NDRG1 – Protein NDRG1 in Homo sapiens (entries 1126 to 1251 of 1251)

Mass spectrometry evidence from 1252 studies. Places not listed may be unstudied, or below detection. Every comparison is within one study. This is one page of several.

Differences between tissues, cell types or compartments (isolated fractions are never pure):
• PC3 vs 22RV1 cells, both vehicle controls in full medium, in Homo sapiens: 2.7x higher (n=2)
• regulatory T cells vs conventional CD4+ T cells, in Homo sapiens: 1.8x higher (n=3)
• SCC-25 cells vs HSC-6 cells, in Homo sapiens: 13x higher (n=3)
• small extracellular vesicles vs cell lysate, in human SW480 colorectal cancer cells: 59x higher (n=3)
• large extracellular vesicles vs cell lysate, in human SW480 colorectal cancer cells: 70x higher (n=3)
• small membrane-bound remnants vs cell lysate, in human SW480 colorectal cancer cells: 54x higher (n=3)
• small extracellular vesicles vs cell lysate, in human SW620 colorectal cancer cells: quantified only in SW620 sEV (n=3)
• large extracellular vesicles vs cell lysate, in human SW620 colorectal cancer cells: quantified only in SW620 lEV (n=3)
• small membrane-bound remnants vs cell lysate, in human SW620 colorectal cancer cells: quantified only in SW620 sMB-R (n=3)
• fibroblast-like synoviocytes vs mesenchymal stromal cells, in Homo sapiens: 2.1x higher (n=5)
• extracellular vesicles vs whole cell lysate, in Homo sapiens trophectoderm stem cells: 6x higher (n=6)
• visceral vs subcutaneous adipose tissue, in Homo sapiens: 2.1x higher (n=32)
• white matter vs cortex in control brain, in laser-microdissected formalin-fixed post-mortem human brain tissue: 3.2x higher (n=3)

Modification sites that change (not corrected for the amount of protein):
• S2 phosphorylation (Q92597): prostaglandin E2 vs untreated, in human primary CD8+ T cells: 4.1x higher (n=5)
• S2 phosphorylation (Q92597): osimertinib-resistant AZR3 vs sensitive parental, both treated with 50 nM osimertinib for 1 h, in human H1975 lung adenocarcinoma cells: 1.8x higher (n=3)
• S2 phosphorylation (Q92597): cardiac progenitor cell EVs (30 min) vs PBS, in human HMEC-1 microvascular endothelial cells: 1.6x lower (n=3)
• S2 phosphorylation (Q92597): long-term estrogen-deprived (LTED) cells in their own estrogen-free medium vs parental cells in normal medium, in human MCF7 breast cancer cells: 4.8x higher (n=3)
• S2 phosphorylation (Q92597): lapatinib (24 h) vs DMSO, in human OE19 oesophageal adenocarcinoma cells: 2.4x higher (n=3)
• S2 phosphorylation (Q92597): LB-100 (4 µM, 12 h) vs untreated, in human SW-480 colorectal adenocarcinoma cells: 1.8x higher (n=4)
• S326 phosphorylation (Q92597): 14H SGK inhibitor vs DMSO, both with IGF1, in human HEK293 cells: 3x lower (n=3)
• S326 phosphorylation (Q92597): 2 µM rosiglitazone vs solvent control, in differentiated human SGBS adipocytes at day 12: 6.6x lower (n=4)
• S326 phosphorylation (Q92597): differentiated adipocytes (solvent) vs preadipocytes, in differentiated human SGBS adipocytes at day 12 vs human SGBS preadipocytes: 1.8x lower (n=4)
• S326 and/or T328 phosphorylation (Q92597): DYRK1A(WT)-SFB overexpression vs parental, in human RPE-1 retinal pigment epithelial cells: 2.3x higher (n=4)
• S326 and/or T328 phosphorylation (Q92597): kinase-dead DYRK1A(K188R)-SFB vs wild-type DYRK1A-SFB overexpression, in human RPE-1 retinal pigment epithelial cells: 1.5x lower (n=4)
• S330 phosphorylation (Q92597): hypoxia and glucose deprivation vs normoxia and glucose-replete, in human 5637 bladder cancer cells: 20x higher (n=3)
• S330 phosphorylation (Q92597): 10% serum (10 min) vs untreated, in human cardiac myocytes (HCM) in culture: 1.9x higher (n=4)
• S330 phosphorylation (Q92597): osimertinib-resistant AZR3 vs sensitive parental, both treated with 50 nM osimertinib for 1 h, in human H1975 lung adenocarcinoma cells: 2.8x higher (n=3)
• S330 phosphorylation (Q92597): osimertinib-resistant AZR4 vs sensitive parental, both treated with 50 nM osimertinib for 1 h, in human H1975 lung adenocarcinoma cells: 1.9x higher (n=3)
• S330 phosphorylation (Q92597): 10% serum (10 min) vs untreated, in human HaCaT cells: 6.1x higher (n=4)
• S330 phosphorylation (Q92597): 14H SGK inhibitor vs DMSO, both with IGF1, in human HEK293 cells: 1.5x lower (n=3)
• S330 phosphorylation (Q92597): 10% serum (10 min) vs untreated, in human HepG2 cells: 1.8x higher (n=4)
• S330 phosphorylation (Q92597): 10% serum (10 min) vs untreated, in human MIA PaCa-2 cells: 1.7x higher (n=4)
• S330 phosphorylation (Q92597): 10% serum (10 min) vs untreated, in human ML-1 cells: 3.2x higher (n=4)
• S330 phosphorylation (Q92597): lapatinib (24 h) vs DMSO, in human OE19 oesophageal adenocarcinoma cells: 2x higher (n=3)
• S330 phosphorylation (Q92597): vvDD-IL2 vaccinia virus infection vs mock, in human PANC-1 pancreatic carcinoma cells: 1.4x lower (n=4)
• S330 phosphorylation (Q92597): 2 µM rosiglitazone vs solvent control, in differentiated human SGBS adipocytes at day 12: 3.6x lower (n=4)
• S330 phosphorylation (Q92597): insulin (10 nM, 15 min) vs unstimulated, in human SH-SY5Y neuroblastoma cells, serum-starved for 4 h: 3.8x higher (n=5)
• S330 phosphorylation (Q92597): IGF-1 (10 nM, 15 min) vs unstimulated, in human SH-SY5Y neuroblastoma cells, serum-starved for 4 h: 4.2x higher (n=6)
• S330 phosphorylation (Q92597): 1Ins analog (10 nM, 15 min) vs unstimulated, in human SH-SY5Y neuroblastoma cells, serum-starved for 4 h: 4.8x higher (n=6)
• S330 phosphorylation (Q92597): SCF (8 min) vs untreated, in human skin-derived mast cells cultured from skin: 2.8x higher (n=3)
• S330 phosphorylation (Q92597): SCF (30 min) vs untreated, in human skin-derived mast cells cultured from skin: quantified only in SCF 30 min (n=3)
• S330 phosphorylation (Q92597): SCF (8 min) vs untreated, in human skin-derived mast cells cultured from foreskin tissue: quantified only in SCF 8 min (n=3)
• S330 phosphorylation (Q92597): SCF (30 min) vs untreated, in human skin-derived mast cells cultured from foreskin tissue: quantified only in SCF 30 min (n=3)
• S330 phosphorylation (Q92597): LB-100 (4 µM, 12 h) vs untreated, in human SW-480 colorectal adenocarcinoma cells: 2.4x higher (n=4)
• S330 phosphorylation (Q92597): MRTX1257 (72 h) vs DMSO, in human SW837 colorectal cancer cells: 2.1x higher (n=4)
• S330 phosphorylation (Q92597): hypoxia and glucose deprivation vs normoxia and glucose-replete, in human T24 bladder cancer cells: 15x higher (n=3)
• S330 phosphorylation (Q92597): 10 µM L41 (72 h) vs untreated, in human U251 glioblastoma cells: 2x lower (n=4)
• S330 phosphorylation (Q92597): 10 µM ALGERNON (72 h) vs untreated, in human U251 glioblastoma cells: 1.8x lower (n=4)
• S330 phosphorylation (Q92597): ETC-159 (56 h) vs vehicle, in orthotopic xenograft tumours of human HPAF-II pancreatic cancer cells in NSG mice: 3.6x lower (n=5)
• S332 phosphorylation (Q92597): monkeypox virus infection (12 h) vs mock, in human foreskin fibroblast HFF-1 cells: quantified only in mock 12 h (n=5)
• S332 phosphorylation (Q92597): differentiated adipocytes (solvent) vs preadipocytes, in differentiated human SGBS adipocytes at day 12 vs human SGBS preadipocytes: 16x lower (n=4)
• S332 phosphorylation (Q92597): MRTX1257 (72 h) vs DMSO, in human SW837 colorectal cancer cells: 2.3x higher (n=4)
• S333 phosphorylation (Q92597): CT45 siRNA vs control siRNA, untreated, in human 59M ovarian cancer cells: 1.7x higher (n=4)
• S333 phosphorylation (Q92597): CT45 siRNA vs control siRNA, carboplatin, in human 59M ovarian cancer cells: 1.7x higher (n=4)
• S333 phosphorylation (Q92597): SARS-CoV-2 infection (24 h) vs mock, in human A549-ACE2 cells: 3.2x lower (n=3)
• S333 phosphorylation (Q92597): 10% serum (10 min) vs untreated, in human HaCaT cells: 1.8x higher (n=4)
• S333 phosphorylation (Q92597): monkeypox virus infection (24 h) vs mock, in human foreskin fibroblast HFF-1 cells: 2.8x lower (n=5)
• S333 phosphorylation (Q92597): doxycycline-induced KRAS G12D vs vehicle, in human iPSC-derived alveolar epithelial type 2 cells carrying doxycycline-inducible KRAS G12D: 1.5x lower (n=4)
• S333 phosphorylation (Q92597): 10% serum (10 min) vs untreated, in human ML-1 cells: 12x higher (n=4)
• S333 phosphorylation (Q92597): lapatinib (24 h) vs DMSO, in human OE19 oesophageal adenocarcinoma cells: 1.7x higher (n=3)
• S333 phosphorylation (Q92597): cisplatin for 24 h vs untreated, V5 control cells, in human OVCAR5 ovarian cancer cells: 3.6x higher (n=4)
• S333 phosphorylation (Q92597): cisplatin for 24 h vs untreated, V5-CT45 cells, in human OVCAR5 ovarian cancer cells: 5.1x higher (n=4)
• S333 phosphorylation (Q92597): 2 µM rosiglitazone vs solvent control, in differentiated human SGBS adipocytes at day 12: 4.4x lower (n=4)
• S333 phosphorylation (Q92597): LB-100 (4 µM, 12 h) vs untreated, in human SW-480 colorectal adenocarcinoma cells: 3.4x higher (n=4)
• S333 phosphorylation (Q92597): hypoxia and glucose deprivation vs normoxia and glucose-replete, in human T24 bladder cancer cells: 12x higher (n=3)
• S333 phosphorylation (Q92597): 10 µM ALGERNON (72 h) vs untreated, in human U251 glioblastoma cells: 1.8x lower (n=4)
• S336 phosphorylation (Q92597): CT45 siRNA vs control siRNA, carboplatin, in human 59M ovarian cancer cells: 1.8x higher (n=4)
• S336 phosphorylation (Q92597): SARS-CoV-2 infection (24 h) vs mock, in human A549-ACE2 cells: 7.7x lower (n=3)
• S336 phosphorylation (Q92597): 10% serum (10 min) vs untreated, in human DLD-1 cells: 3.6x lower (n=4)
• S336 phosphorylation (Q92597): osimertinib-resistant AZR3 vs sensitive parental, both treated with 50 nM osimertinib for 1 h, in human H1975 lung adenocarcinoma cells: 2.4x higher (n=3)
• S336 phosphorylation (Q92597): Salmonella infection (30 min) vs uninfected, in human HCT116 cells: 1.7x lower (n=3)
• S336 phosphorylation (Q92597): doxycycline-induced KRAS G12D vs vehicle, in human iPSC-derived alveolar epithelial type 2 cells carrying doxycycline-inducible KRAS G12D: 1.4x lower (n=4)
• S336 phosphorylation (Q92597): cisplatin for 24 h vs untreated, V5-CT45 cells, in human OVCAR5 ovarian cancer cells: 6.2x higher (n=4)
• S336 phosphorylation (Q92597): differentiated adipocytes (solvent) vs preadipocytes, in differentiated human SGBS adipocytes at day 12 vs human SGBS preadipocytes: 5.9x lower (n=4)
• S336 phosphorylation (Q92597): LB-100 (4 µM, 12 h) vs untreated, in human SW-480 colorectal adenocarcinoma cells: 5.7x higher (n=4)
• S342 phosphorylation (Q92597): CT45 siRNA vs control siRNA, untreated, in human 59M ovarian cancer cells: 2.6x higher (n=4)
• S342 phosphorylation (Q92597): Salmonella infection (30 min) vs uninfected, in human HCT116 cells: 4.5x higher (n=3)
• S342 phosphorylation (Q92597): Salmonella infection (2 h) vs uninfected, in human HCT116 cells: 3.9x higher (n=3)
• S342 phosphorylation (Q92597): 10% serum (10 min) vs untreated, in human HepG2 cells: 3.2x higher (n=4)
• S362 phosphorylation (Q92597): monkeypox virus infection (24 h) vs mock, in human foreskin fibroblast HFF-1 cells: 3.1x lower (n=5)
• S362 phosphorylation (Q92597): cardiac progenitor cell EVs (30 min) vs PBS, in human HMEC-1 microvascular endothelial cells: 1.7x higher (n=3)
• S362 phosphorylation (Q92597): calcium ionophore-derived EVs (30 min) vs PBS, in human HMEC-1 microvascular endothelial cells: 1.7x higher (n=3)
• S362 phosphorylation (Q92597): 2 µM rosiglitazone vs solvent control, in differentiated human SGBS adipocytes at day 12: 18x lower (n=4)
• S362 phosphorylation (Q92597): LB-100 (4 µM, 12 h) vs untreated, in human SW-480 colorectal adenocarcinoma cells: quantified only in LB-100 (n=4)
• S362 phosphorylation (Q92597): 10 µM L41 (72 h) vs untreated, in human U251 glioblastoma cells: 2.4x lower (n=4)
• S362 phosphorylation (Q92597): 10 µM ALGERNON (72 h) vs untreated, in human U251 glioblastoma cells: 1.8x lower (n=4)
• S362 phosphorylation (Q92597): DYRK1A knockdown (doxycycline 72 h) vs same cells without doxycycline, in human U251 glioblastoma cells carrying doxycycline-inducible shRNA: 2.2x lower (n=4)
• S364 phosphorylation (Q92597): LB-100 (4 µM, 12 h) vs untreated, in human SW-480 colorectal adenocarcinoma cells: 3.9x higher (n=4)
• S367 phosphorylation (Q92597): 2 µM rosiglitazone vs solvent control, in differentiated human SGBS adipocytes at day 12: 8.2x lower (n=4)
• T328 phosphorylation (Q92597): hypoxia and glucose deprivation vs normoxia and glucose-replete, in human 5637 bladder cancer cells: 28x higher (n=3)
• T328 phosphorylation (Q92597): CT45 siRNA vs control siRNA, untreated, in human 59M ovarian cancer cells: 1.7x higher (n=4)
• T328 phosphorylation (Q92597): 24 h after ionizing irradiation vs not irradiated, scrambled shRNA, in human ACHN kidney cancer cells with scrambled shRNA: 3.9x lower (n=4)
• T328 phosphorylation (Q92597): osimertinib-resistant AZR3 vs sensitive parental, both treated with 50 nM osimertinib for 1 h, in human H1975 lung adenocarcinoma cells: 4.1x higher (n=3)
• T328 phosphorylation (Q92597): osimertinib-resistant AZR4 vs sensitive parental, both treated with 50 nM osimertinib for 1 h, in human H1975 lung adenocarcinoma cells: 1.5x higher (n=3)
• T328 phosphorylation (Q92597): cardiac progenitor cell EVs (30 min) vs PBS, in human HMEC-1 microvascular endothelial cells: 1.7x higher (n=3)
• T328 phosphorylation (Q92597): calcium ionophore-derived EVs (30 min) vs PBS, in human HMEC-1 microvascular endothelial cells: 1.7x higher (n=3)
• T328 phosphorylation (Q92597): cisplatin for 24 h vs untreated, V5-CT45 cells, in human OVCAR5 ovarian cancer cells: quantified only in CT45 cisplatin 24h (n=4)
• T328 phosphorylation (Q92597): USP7 inhibitor (4 h) vs untreated, in human retinal pigment epithelial cells: 1.4x lower (n=2)
• T328 phosphorylation (Q92597): 2 µM rosiglitazone vs solvent control, in differentiated human SGBS adipocytes at day 12: 11x lower (n=4)
• T328 phosphorylation (Q92597): hypoxia and glucose deprivation vs normoxia and glucose-replete, in human T24 bladder cancer cells: 35x higher (n=3)
• T328 phosphorylation (Q92597): 10 µM L41 (72 h) vs untreated, in human U251 glioblastoma cells: 1.7x lower (n=4)
• T328 phosphorylation (Q92597): 10 µM ALGERNON (72 h) vs untreated, in human U251 glioblastoma cells: 1.6x lower (n=4)
• T340 phosphorylation (Q92597): 10% serum (10 min) vs untreated, in human cardiac myocytes (HCM) in culture: 17x lower (n=4)
• T340 phosphorylation (Q92597): Salmonella infection (30 min) vs uninfected, in human HCT116 cells: 5.1x higher (n=3)
• T340 phosphorylation (Q92597): Salmonella infection (2 h) vs uninfected, in human HCT116 cells: 4.2x higher (n=3)
• T340 phosphorylation (Q92597): 10% serum (10 min) vs untreated, in human HepG2 cells: 16x higher (n=4)
• T346 phosphorylation (Q92597): activation for 15 min vs unstimulated, in human Jurkat T cells: 2.2x lower (n=3)
• T346 phosphorylation (Q92597): activation for 18 h vs unstimulated, in human Jurkat T cells: 4.3x lower (n=3)
• T346 phosphorylation (Q92597): 10 µM L41 (72 h) vs untreated, in human U251 glioblastoma cells: 3.5x lower (n=4)
• T346 and/or T350 and/or S352 phosphorylation (Q92597): DYRK1A(WT)-SFB overexpression vs parental, in human RPE-1 retinal pigment epithelial cells: 2.3x higher (n=4)
• T346 and/or T350 and/or S352 phosphorylation (Q92597): kinase-dead DYRK1A(K188R)-SFB vs wild-type DYRK1A-SFB overexpression, in human RPE-1 retinal pigment epithelial cells: 1.9x lower (n=4)
• T366 phosphorylation (Q92597): hypoxia and glucose deprivation vs normoxia and glucose-replete, in human 5637 bladder cancer cells: 16x higher (n=3)
• T366 phosphorylation (Q92597): hydrocortisone (2.75 µM, 48 h) vs vehicle, in human H1944 lung adenocarcinoma cells grown after hormone deprivation: 6.8x higher (n=3)
• T366 phosphorylation (Q92597): Salmonella infection (30 min) vs uninfected, in human HCT116 cells: 1.8x higher (n=3)
• T366 phosphorylation (Q92597): advanced heart failure vs non-failing control, in left ventricle myocardium of adult humans: 2.2x higher (n=8)
• T366 phosphorylation (Q92597): cardiac progenitor cell EVs (30 min) vs PBS, in human HMEC-1 microvascular endothelial cells: 2x higher (n=3)
• T366 phosphorylation (Q92597): MRTX1257 (24 h) vs DMSO, in human MIA PaCa-2 pancreatic cancer cells: 1.4x higher (n=4)
• T366 phosphorylation (Q92597): 2 µM rosiglitazone vs solvent control, in differentiated human SGBS adipocytes at day 12: 7.5x lower (n=4)
• T366 phosphorylation (Q92597): SCF (8 min) vs untreated, in human skin-derived mast cells cultured from skin: 4.8x higher (n=3)
• T366 phosphorylation (Q92597): SCF (30 min) vs untreated, in human skin-derived mast cells cultured from skin: 5.2x higher (n=3)
• T366 phosphorylation (Q92597): SCF (8 min) vs untreated, in human skin-derived mast cells cultured from foreskin tissue: 4.8x higher (n=3)
• T366 phosphorylation (Q92597): SCF (30 min) vs untreated, in human skin-derived mast cells cultured from foreskin tissue: 5.2x higher (n=3)
• T366 phosphorylation (Q92597): LB-100 (4 µM, 12 h) vs untreated, in human SW-480 colorectal adenocarcinoma cells: 3.3x higher (n=4)
• T366 phosphorylation (Q92597): MRTX1257 (72 h) vs DMSO, in human SW837 colorectal cancer cells: 1.8x higher (n=4)
• T366 phosphorylation (Q92597): hypoxia and glucose deprivation vs normoxia and glucose-replete, in human T24 bladder cancer cells: 23x higher (n=3)
• T366 phosphorylation (Q92597): DYRK1A knockdown (doxycycline 72 h) vs same cells without doxycycline, in human U251 glioblastoma cells carrying doxycycline-inducible shRNA: 2x lower (n=4)